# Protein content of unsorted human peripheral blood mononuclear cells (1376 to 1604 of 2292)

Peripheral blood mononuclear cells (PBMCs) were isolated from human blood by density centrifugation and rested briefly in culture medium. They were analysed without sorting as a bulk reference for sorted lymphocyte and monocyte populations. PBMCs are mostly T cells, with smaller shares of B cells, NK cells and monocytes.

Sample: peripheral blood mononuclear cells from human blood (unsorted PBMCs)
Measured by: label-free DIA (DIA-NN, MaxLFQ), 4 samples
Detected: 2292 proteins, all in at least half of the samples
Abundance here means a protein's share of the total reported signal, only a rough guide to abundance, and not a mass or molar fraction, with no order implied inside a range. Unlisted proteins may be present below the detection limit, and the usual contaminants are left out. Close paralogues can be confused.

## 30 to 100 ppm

| gene name | accession | protein |
| --- | --- | --- |
| A2ML1 | A8K2U0 | Alpha-2-macroglobulin-like protein 1 |
| ACTBL2 | Q562R1 | Beta-actin-like protein 2 |
| ADA2 | Q9NZK5 | Adenosine deaminase 2 |
| AFG3L2 | Q9Y4W6 | Mitochondrial inner membrane m-AAA protease component AFG3L2 |
| AGTRAP | Q6RW13 | Type-1 angiotensin II receptor-associated protein |
| AIF1 | P55008 | Allograft inflammatory factor 1 |
| ALDH4A1 | P30038 | Delta-1-pyrroline-5-carboxylate dehydrogenase, mitochondrial |
| ALOX5 | P09917 | Polyunsaturated fatty acid 5-lipoxygenase |
| AMPD2 | Q01433 | AMP deaminase 2 |
| AP3B1 | O00203 | AP-3 complex subunit beta-1 |
| APPL1 | Q9UKG1 | DCC-interacting protein 13-alpha |
| AQR | O60306 | RNA helicase aquarius |
| ARFIP1 | P53367 | Arfaptin-1 |
| ARHGAP17 | Q68EM7 | Rho GTPase-activating protein 17 |
| ARHGAP9 | Q9BRR9 | Rho GTPase-activating protein 9 |
| ARHGEF18 | Q6ZSZ5 | Rho guanine nucleotide exchange factor 18 |
| ARL6IP6 | Q8N6S5 | ADP-ribosylation factor-like protein 6-interacting protein 6 |
| ARL8A | Q96BM9 | ADP-ribosylation factor-like protein 8A |
| ASH2L | Q9UBL3 | Set1/Ash2 histone methyltransferase complex subunit ASH2 |
| ASL | P04424 | Argininosuccinate lyase |
| ATL3 | Q6DD88 | Atlastin-3 |
| ATM | Q13315 | Serine-protein kinase ATM |
| ATP5PO | P48047 | ATP synthase peripheral stalk subunit OSCP, mitochondrial |
| ATP6V1C1 | P21283 | V-type proton ATPase subunit C 1 |
| ATXN2L | Q8WWM7 | Ataxin-2-like protein |
| BABAM2 | Q9NXR7 | BRISC and BRCA1-A complex member 2 |
| BCKDHA | P12694 | 2-oxoisovalerate dehydrogenase subunit alpha, mitochondrial |
| BICD2 | Q8TD16 | Protein bicaudal D homolog 2 |
| BPNT1 | O95861 | 3'(2'),5'-bisphosphate nucleotidase 1 |
| C11orf54 | Q9H0W9 | Ester hydrolase C11orf54 |
| C11orf68 | Q9H3H3 | UPF0696 protein C11orf68 |
| CALD1 | Q05682 | Caldesmon |
| CALU | O43852 | Calumenin |
| CD22 | P20273 | B-cell receptor CD22 |
| CD3D | P04234 | T-cell surface glycoprotein CD3 delta chain |
| CD3G | P09693 | T-cell surface glycoprotein CD3 gamma chain |
| CD74 | P04233 | HLA class II histocompatibility antigen gamma chain |
| CDS2 | O95674 | Phosphatidate cytidylyltransferase 2 |
| CDV3 | Q9UKY7 | Protein CDV3 homolog |
| CELF2 | O95319 | CUGBP Elav-like family member 2 |
| CENPC | Q03188 | Centromere protein C |
| CKB | P12277 | Creatine kinase B-type |
| CLIC4 | Q9Y696 | Chloride intracellular channel protein 4 |
| CMPK1 | P30085 | UMP-CMP kinase |
| CNOT1 | A5YKK6 | CCR4-NOT transcription complex subunit 1 |
| CNPY3 | Q9BT09 | Protein canopy homolog 3 |
| COX5A | P20674 | Cytochrome c oxidase subunit 5A, mitochondrial |
| CSNK2A2 | P19784 | Casein kinase II subunit alpha' |
| CSTF2 | P33240 | Cleavage stimulation factor subunit 2 |
| CTSA | P10619 | Lysosomal protective protein |
| CTSH | P09668 | Pro-cathepsin H |
| CUL4B | Q13620 | Cullin-4B |
| CYFIP1 | Q7L576 | Cytoplasmic FMR1-interacting protein 1 |
| CZIB | Q9NWV4 | CXXC motif containing zinc binding protein |
| DAG1 | Q14118 | Dystroglycan 1 |
| DDI2 | Q5TDH0 | Protein DDI1 homolog 2 |
| DDOST | P39656 | Dolichyl-diphosphooligosaccharide--protein glycosyltransferase 48 kDa subunit |
| DDT | P30046 | D-dopachrome decarboxylase |
| DDX23 | Q9BUQ8 | Probable ATP-dependent RNA helicase DDX23 |
| DDX46 | Q7L014 | Probable ATP-dependent RNA helicase DDX46 |
| DENND1C | Q8IV53 | DENN domain-containing protein 1C |
| DHRS1 | Q96LJ7 | Dehydrogenase/reductase SDR family member 1 |
| DNAJB11 | Q9UBS4 | DnaJ homolog subfamily B member 11 |
| DOCK10 | Q96BY6 | Dedicator of cytokinesis protein 10 |
| DOCK11 | Q5JSL3 | Dedicator of cytokinesis protein 11 |
| DRG1 | Q9Y295 | Developmentally-regulated GTP-binding protein 1 |
| DTD1 | Q8TEA8 | D-aminoacyl-tRNA deacylase 1 |
| DTYMK | P23919 | Thymidylate kinase |
| EIF2A | Q9BY44 | Eukaryotic translation initiation factor 2A |
| EIF5B | O60841 | Eukaryotic translation initiation factor 5B |
| ELMO2 | Q96JJ3 | Engulfment and cell motility protein 2 |
| ELOB | Q15370 | Elongin-B |
| ENOPH1 | Q9UHY7 | Enolase-phosphatase E1 |
| ERAP2 | Q6P179 | Endoplasmic reticulum aminopeptidase 2 |
| ERLIN1 | O75477 | Erlin-1 |
| ERLIN2 | O94905 | Erlin-2 |
| FAH | P16930 | Fumarylacetoacetase |
| FEN1 | P39748 | Flap endonuclease 1 |
| FGD3 | Q5JSP0 | FYVE, RhoGEF and PH domain-containing protein 3 |
| FGR | P09769 | Tyrosine-protein kinase Fgr |
| FKBP15 | Q5T1M5 | FK506-binding protein 15 |
| FKBP4 | Q02790 | Peptidyl-prolyl cis-trans isomerase FKBP4 |
| FOXK1 | P85037 | Forkhead box protein K1 |
| FYN | P06241 | Tyrosine-protein kinase Fyn |
| G3BP2 | Q9UN86 | Ras GTPase-activating protein-binding protein 2 |
| GAPVD1 | Q14C86 | GTPase-activating protein and VPS9 domain-containing protein 1 |
| GART | P22102 | Trifunctional purine biosynthetic protein adenosine-3 |
| GBA1 | P04062 | Lysosomal acid glucosylceramidase |
| GBE1 | Q04446 | 1,4-alpha-glucan-branching enzyme |
| GIMAP5 | Q96F15 | GTPase IMAP family member 5 |
| GMIP | Q9P107 | GEM-interacting protein |
| GMPPA | Q96IJ6 | Mannose-1-phosphate guanylyltransferase regulatory subunit alpha |
| GMPR2 | Q9P2T1 | GMP reductase 2 |
| GMPS | P49915 | GMP synthase [glutamine-hydrolyzing] |
| GOT1 | P17174 | Aspartate aminotransferase, cytoplasmic |
| GPD2 | P43304 | Glycerol-3-phosphate dehydrogenase, mitochondrial |
| GPS1 | Q13098 | COP9 signalosome complex subunit 1 |
| GZMK | P49863 | Granzyme K |
| HIBADH | P31937 | 3-hydroxyisobutyrate dehydrogenase, mitochondrial |
| HMOX2 | P30519 | Heme oxygenase 2 |
| HNMT | P50135 | Histamine N-methyltransferase |
| HSD17B11 | Q8NBQ5 | Estradiol 17-beta-dehydrogenase 11 |
| HSD17B12 | Q53GQ0 | Very-long-chain 3-oxoacyl-CoA reductase |
| HSPH1 | Q92598 | Heat shock protein 105 kDa |
| HTATIP2 | Q9BUP3 | Protein HTATIP2 |
| ISOC1 | Q96CN7 | Isochorismatase domain-containing protein 1 |
| ITGB1 | P05556 | Integrin beta-1 |
| KIF13B | Q9NQT8 | Kinesin-like protein KIF13B |
| KIF2A | O00139 | Kinesin-like protein KIF2A |
| KTN1 | Q86UP2 | Kinectin |
| KYAT3 | Q6YP21 | Kynurenine--oxoglutarate transaminase 3 |
| LETM1 | O95202 | Mitochondrial proton/calcium exchanger protein |
| LNPEP | Q9UIQ6 | Leucyl-cystinyl aminopeptidase |
| LONP1 | P36776 | Lon protease homolog, mitochondrial |
| LRCH4 | O75427 | Leucine-rich repeat and calponin homology domain-containing protein 4 |
| LRRC25 | Q8N386 | Leucine-rich repeat-containing protein 25 |
| LSM14A | Q8ND56 | Protein LSM14 homolog A |
| LTBP1 | Q14766 | Latent-transforming growth factor beta-binding protein 1 |
| LUC7L3 | O95232 | Luc7-like protein 3 |
| MAP2K2 | P36507 | Dual specificity mitogen-activated protein kinase kinase 2 |
| MAPK14 | Q16539 | Mitogen-activated protein kinase 14 |
| MAPKAPK3 | Q16644 | MAP kinase-activated protein kinase 3 |
| MAT2B | Q9NZL9 | Methionine adenosyltransferase 2 subunit beta |
| MICAL1 | Q8TDZ2 | [F-actin]-monooxygenase MICAL1 |
| MOGS | Q13724 | Mannosyl-oligosaccharide glucosidase |
| MPEG1 | Q2M385 | Macrophage-expressed gene 1 protein |
| MX2 | P20592 | Interferon-induced GTP-binding protein Mx2 |
| NAMPT | P43490 | Nicotinamide phosphoribosyltransferase |
| NCK1 | P16333 | SH2/SH3 adapter protein NCK1 |
| NCKAP1L | P55160 | Nck-associated protein 1-like |
| NDUFB11 | Q9NX14 | NADH dehydrogenase [ubiquinone] 1 beta subcomplex subunit 11, mitochondrial |
| NELFB | Q8WX92 | Negative elongation factor B |
| NFKB2 | Q00653 | Nuclear factor NF-kappa-B p100 subunit |
| NIF3L1 | Q9GZT8 | NIF3-like protein 1 |
| NIPSNAP3A | Q9UFN0 | Protein NipSnap homolog 3A |
| NMT1 | P30419 | Glycylpeptide N-tetradecanoyltransferase 1 |
| NT5C1B | Q96P26 | Cytosolic 5'-nucleotidase 1B |
| NUDT21 | O43809 | Cleavage and polyadenylation specificity factor subunit 5 |
| NUDT3 | O95989 | Diphosphoinositol polyphosphate phosphohydrolase 1 |
| NUP107 | P57740 | Nuclear pore complex protein Nup107 |
| OGA | O60502 | Protein O-GlcNAcase |
| PDCD6 | O75340 | Programmed cell death protein 6 |
| PDE12 | Q6L8Q7 | 2',5'-phosphodiesterase 12 |
| PDK3 | Q15120 | [Pyruvate dehydrogenase (acetyl-transferring)] kinase isozyme 3, mitochondrial |
| PEF1 | Q9UBV8 | Peflin |
| PEPD | P12955 | Xaa-Pro dipeptidase |
| PFDN5 | Q99471 | Prefoldin subunit 5 |
| PGP | A6NDG6 | Glycerol-3-phosphate phosphatase |
| PGRMC2 | O15173 | Membrane-associated progesterone receptor component 2 |
| PIK3R1 | P27986 | Phosphatidylinositol 3-kinase regulatory subunit alpha |
| PKN1 | Q16512 | Serine/threonine-protein kinase N1 |
| PMM2 | O15305 | Phosphomannomutase 2 |
| POLR2A | P24928 | DNA-directed RNA polymerase II subunit RPB1 |
| POLR2C | P19387 | DNA-directed RNA polymerase II subunit RPB3 |
| PPIH | O43447 | Peptidyl-prolyl cis-trans isomerase H |
| PPP1R12A | O14974 | Protein phosphatase 1 regulatory subunit 12A |
| PPP1R9B | Q96SB3 | Neurabin-2 |
| PREX1 | Q8TCU6 | Phosphatidylinositol 3,4,5-trisphosphate-dependent Rac exchanger 1 protein |
| PRPF31 | Q8WWY3 | U4/U6 small nuclear ribonucleoprotein Prp31 |
| PRPF4 | O43172 | U4/U6 small nuclear ribonucleoprotein Prp4 |
| PSMB7 | Q99436 | Proteasome subunit beta type-7 |
| PSMD12 | O00232 | 26S proteasome non-ATPase regulatory subunit 12 |
| PSMD8 | P48556 | 26S proteasome non-ATPase regulatory subunit 8 |
| PTBP3 | O95758 | Polypyrimidine tract-binding protein 3 |
| PTER | Q96BW5 | N-acetyltaurine hydrolase |
| PTPN1 | P18031 | Tyrosine-protein phosphatase non-receptor type 1 |
| QARS1 | P47897 | Glutamine--tRNA ligase |
| QDPR | P09417 | Dihydropteridine reductase |
| QKI | Q96PU8 | KH domain-containing RNA-binding protein QKI |
| RAB32 | Q13637 | Ras-related protein Rab-32 |
| RAB4B | P61018 | Ras-related protein Rab-4B |
| RANBP3 | Q9H6Z4 | Ran-binding protein 3 |
| RAP1A | P62834 | Ras-related protein Rap-1A |
| RCN1 | Q15293 | Reticulocalbin-1 |
| RELA | Q04206 | Transcription factor p65 |
| RIPOR2 | Q9Y4F9 | Rho family-interacting cell polarization regulator 2 |
| RNMT | O43148 | mRNA cap guanine-N(7) methyltransferase |
| RPL24 | P83731 | Large ribosomal subunit protein eL24 |
| RPL38 | P63173 | Large ribosomal subunit protein eL38 |
| RSU1 | Q15404 | Ras suppressor protein 1 |
| RTCA | O00442 | RNA 3'-terminal phosphate cyclase |
| S100A10 | P60903 | Protein S100-A10 |
| SAP18 | O00422 | Histone deacetylase complex subunit SAP18 |
| SCP2 | P22307 | Sterol carrier protein 2 |
| SCPEP1 | Q9HB40 | Retinoid-inducible serine carboxypeptidase |
| SEPTIN11 | Q9NVA2 | Septin-11 |
| SLAIN2 | Q9P270 | SLAIN motif-containing protein 2 |
| SLC25A20 | O43772 | Mitochondrial carnitine/acylcarnitine carrier protein |
| SLC25A6 | P12236 | ADP/ATP translocase 3 |
| SLC4A1 | P02730 | Band 3 anion transport protein |
| SLTM | Q9NWH9 | SAFB-like transcription modulator |
| SMAP2 | Q8WU79 | Stromal membrane-associated protein 2 |
| SNTB1 | Q13884 | Beta-1-syntrophin |
| SNW1 | Q13573 | SNW domain-containing protein 1 |
| SNX27 | Q96L92 | Sorting nexin-27 |
| SNX5 | Q9Y5X3 | Sorting nexin-5 |
| SRP72 | O76094 | Signal recognition particle subunit SRP72 |
| SRSF10 | O75494 | Serine/arginine-rich splicing factor 10 |
| SRSF11 | Q05519 | Serine/arginine-rich splicing factor 11 |
| SRSF5 | Q13243 | Serine/arginine-rich splicing factor 5 |
| SRSF9 | Q13242 | Serine/arginine-rich splicing factor 9 |
| SSRP1 | Q08945 | FACT complex subunit SSRP1 |
| STIM1 | Q13586 | Stromal interaction molecule 1 |
| SUCLA2 | Q9P2R7 | Succinate--CoA ligase [ADP-forming] subunit beta, mitochondrial |
| TBL1XR1 | Q9BZK7 | F-box-like/WD repeat-containing protein TBL1XR1 |
| TECR | Q9NZ01 | Very-long-chain enoyl-CoA reductase |
| TFG | Q92734 | Protein TFG |
| THYN1 | Q9P016 | Thymocyte nuclear protein 1 |
| TIMM50 | Q3ZCQ8 | Mitochondrial import inner membrane translocase subunit TIM50 |
| TMX3 | Q96JJ7 | Protein disulfide-isomerase TMX3 |
| TNFAIP8 | O95379 | Tumor necrosis factor alpha-induced protein 8 |
| TNFAIP8L2 | Q6P589 | Tumor necrosis factor alpha-induced protein 8-like protein 2 |
| TOR4A | Q9NXH8 | Torsin-4A |
| TPMT | P51580 | Thiopurine S-methyltransferase |
| TPR | P12270 | Nucleoprotein TPR |
| TXNDC17 | Q9BRA2 | Thioredoxin domain-containing protein 17 |
| UBA3 | Q8TBC4 | NEDD8-activating enzyme E1 catalytic subunit |
| UBE2K | P61086 | Ubiquitin-conjugating enzyme E2 K |
| UCHL3 | P15374 | Ubiquitin carboxyl-terminal hydrolase isozyme L3 |
| UFD1 | Q92890 | Ubiquitin recognition factor in ER-associated degradation protein 1 |
| USO1 | O60763 | General vesicular transport factor p115 |
| USP9X | Q93008 | Ubiquitin carboxyl-terminal hydrolase 9X |
| VAMP3 | Q15836 | Vesicle-associated membrane protein 3 |
| VAV1 | P15498 | Proto-oncogene vav |
| VPS13C | Q709C8 | Intermembrane lipid transfer protein VPS13C |
| VPS4B | O75351 | Vacuolar protein sorting-associated protein 4B |
| XPO1 | O14980 | Exportin-1 |
| XRN2 | Q9H0D6 | 5'-3' exoribonuclease 2 |
| YY1 | P25490 | Transcriptional repressor protein YY1 |